**Mus musculus Programmed cell death 1 ligand 1 (Cd274) [Q9EP73]**

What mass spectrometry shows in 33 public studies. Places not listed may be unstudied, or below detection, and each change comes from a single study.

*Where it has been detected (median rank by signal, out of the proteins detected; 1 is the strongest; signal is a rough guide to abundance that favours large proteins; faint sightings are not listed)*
* liver sinusoidal endothelial cells	rank 2200 of 6500 (1 study)
* bone marrow-derived macrophages	rank 2500 of 6200 (3 studies, 1900 to 4100)
* lung neutrophils	rank 2100 of 4200 (1 study)
* cultured microglia	rank 3000 of 7000 (1 study)
* brown adipose tissue	rank 3300 of 6000 (4 studies, 2700 to 4100)
* alveolar macrophages	rank 2700 of 4000 (1 study)
* lymph node T cells	rank 3600 of 7000 (1 study)
* subcutaneous adipose tissue	rank 4700 of 8700 (1 study)
* adipose tissue	rank 4100 of 6500 (1 study)
* gonadal white adipocytes	rank 4500 of 7600 (1 study)
* visceral adipose tissue	rank 5200 of 8700 (1 study)
* podocytes	rank 4800 of 7400 (1 study)
* CD8+ T cells	rank 5100 of 7800 (2 studies, 5000 to 5200)
* BV-2 cells	rank 5400 of 8100 (1 study)
* spinal cord macrophages	rank 5600 of 8400 (1 study)
* colon	rank 5800 of 8700 (2 studies, 4700 to 6800)

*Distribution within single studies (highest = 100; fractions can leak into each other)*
* cultured microglia 100, BV-2 cells 21

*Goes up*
* splenic CD23+ B cells from mice, purified and stimulated in vitro | TLR9 ligand added vs none, in wild-type B cells stimulated with anti-IgM and anti-CD40 | 4.1x (n=4)
* splenic CD23+ B cells from mice, purified and stimulated in vitro | TLR9 ligand added vs none, in Rock1 knockout B cells stimulated with anti-IgM and anti-CD40 | 4x (n=4)
* membrane fraction of bone marrow cells from INR leukemic mice cultured ex vivo | methyl beta-cyclodextrin (24 h) vs vehicle | 2.1x (n=3)
* cytoplasmic fraction of bone marrow cells from INR leukemic mice co-cultured with bone marrow endothelial cells | Compound 27 Elovl1 inhibitor (5 days) vs vehicle | 2.4x (n=3)
* membrane fraction of bone marrow cells from INR leukemic mice co-cultured with bone marrow endothelial cells | Compound 27 Elovl1 inhibitor (7 days) vs vehicle | 5.7x (n=3)
* bone marrow-derived macrophages from mice | LPS (6 h) vs untreated, wild type | quantified only in WT LPS 6h (n=3)
* bone marrow-derived macrophages from mice | LPS (24 h) vs untreated, wild type | quantified only in WT LPS 24h (n=3)
* bone marrow-derived macrophages from mice | LPS (48 h) vs untreated, wild type | quantified only in WT LPS 48h (n=3)
* bone marrow-derived macrophages differentiated in vitro with M-CSF from C57BL/6J mice | LPS (10 ng/ml, 24 h) vs untreated | 8.8x (n=4)
* primary CD4+ T cells from mice transduced with an empty vector | CD3/CD28 activation for 24 h vs non-stimulated, empty vector | 2.1x (n=4)
* primary CD4+ T cells from mice transduced with an empty vector | CD3/CD28 activation for 48 h vs non-stimulated, empty vector | 2.5x (n=4)
* immortalized adult-derived mouse microglial (IMG) cells | interleukin-4 (24 h) vs untreated, in wild type cells | 2.3x (n=3)
* immortalized adult-derived mouse microglial (IMG) cells | LPS (24 h) vs untreated, in wild type cells | 4.9x (n=3)
* immortalized adult-derived mouse microglial (IMG) cells | LPS (24 h) vs untreated, in Kdm5b knockout cells | 3.3x (n=3)
* liver of mice | CDAHFD vs regular chow | quantified only in CDAHFD (n=6)
* distant normal liver tissue of mice with hepatocellular carcinoma | HCC recurrence vs no recurrence | quantified only in Recurrent (n=7)
* macrophages differentiated in culture from mouse Hoxb8 progenitors with M-CSF | LPS (100 ng/ml, 24 h) vs untrained | 9.4x (n=4)
* macrophages differentiated in culture from mouse Hoxb8 progenitors with M-CSF | poly(I:C) (10 µg/ml, 24 h) vs untrained | 8.9x (n=4)
* MutuDC dendritic cell line from mouse | CpG vs mock | quantified only in CpG (n=3)
* phagosomes isolated from RAW264.7 mouse macrophages | IFN-γ activation vs resting | quantified only in IFN-γ (n=3)

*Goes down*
* bone marrow-derived macrophages differentiated in vitro with M-CSF from C57BL/6J mice | LPS plus dexamethasone vs LPS alone (24 h) | 2.2x (n=4)
* medium conditioned for 24 h by gonadal white adipose tissue adipocytes from high-fat-diet-fed mice | medium from Atg7 knockout adipocytes vs medium from wild type adipocytes, both on high-fat diet | 4.1x (n=4)
* Hoxb8-immortalized myeloid progenitors from C57BL/6 mice differentiated into macrophages in culture | CCDC134 knockout vs control sgRen | 1.7x (n=4)
* mouse MH22a hepatoma cells | tirapazamine-resistant subline (kept in 5 µM tirapazamine) vs parental line | 2.7x (n=3)

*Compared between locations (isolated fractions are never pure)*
* Mus musculus T-cell blasts | exosomes vs parental cell lysate | 18x higher (n=3)
* Mus musculus T-cell blasts | exosomes vs parental cell lysate | 8.2x higher (n=3)